**KOR (Endoglucanase 25), Arabidopsis thaliana**

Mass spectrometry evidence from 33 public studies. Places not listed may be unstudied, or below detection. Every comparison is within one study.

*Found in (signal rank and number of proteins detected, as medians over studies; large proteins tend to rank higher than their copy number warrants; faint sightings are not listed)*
- leaf trichomes  rank 340 of 940 (1 study)
- rosette  rank 1300 of 4600 (2 studies, 1100 to 1400)
- root  rank 1900 of 6600 (5 studies, 930 to 2300)
- seedling  rank 1800 of 4700 (9 studies, middle half 1500 to 2100)
- cultured cells  rank 2100 of 5100 (2 studies, 1800 to 2300)
- shoot  rank 2300 of 6000 (3 studies, 1100 to 2300)
- leaf  rank 1800 of 3800 (2 studies, 1700 to 1900)
- whole plant  rank 2400 of 6300 (3 studies, 1200 to 4300)
- leaf epidermis  rank 2100 of 3700 (1 study)

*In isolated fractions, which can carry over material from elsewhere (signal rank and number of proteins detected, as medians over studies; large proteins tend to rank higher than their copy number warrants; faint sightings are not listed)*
- cultured cells, clathrin-coated vesicles  rank 340 of 3400 (1 study)
- root, plasma membrane  rank 490 of 4800 (1 study)
- seed, polysomes  rank 720 of 5300 (1 study)
- inflorescence, nuclei-enriched extract  rank 920 of 3200 (1 study)

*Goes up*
- proUBQ10::sfGFP-MfnG (OMY-producing) vs wild type — roots of 14-day-old Arabidopsis thaliana seedlings grown on MS Gelzan plates — 1.6-fold (n=3)
- proUBQ10::sfGFP-MfnG (OMY-producing) vs wild type — shoots of 14-day-old Arabidopsis thaliana seedlings grown on MS Gelzan plates — 3-fold (n=3)

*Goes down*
- pNHP1 line vs wild type — leaves of 28-day-old Arabidopsis thaliana plants — 2.1-fold (n=3)
- Cvi-0 vs Col-0, imbibed seeds, monosomal fraction — seeds of Arabidopsis thaliana accession Cvi-0 vs seeds of Arabidopsis thaliana accession Col-0 — 12-fold (n=3)
- Cvi-0 vs Col-0, imbibed seeds, polysomal fraction — seeds of Arabidopsis thaliana accession Cvi-0 vs seeds of Arabidopsis thaliana accession Col-0 — 12-fold (n=3)
- cycloheximide (24 h) vs no cycloheximide (24 h), wild type — 15-day-old Arabidopsis thaliana Col-0 seedlings grown on MS agar with 1% sucrose — 4-fold (n=5)
- light-grown vs dark-grown — Arabidopsis thaliana cell suspension cultures — quantified only in dark (n=4)

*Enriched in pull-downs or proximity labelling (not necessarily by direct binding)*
- AtGRP7 RNA bait pull-down vs empty beads — AtGRP7 RNA-bait pull-downs from nuclear protein extract of Arabidopsis thaliana seedlings vs empty-bead pull-downs from nuclear protein extract of Arabidopsis thaliana seedlings — 3.5-fold (n=4)
- AHA-labelled click enrichment vs no-AHA control — click-enriched newly synthesized proteins from Arabidopsis thaliana seedlings — 4.2-fold (n=4)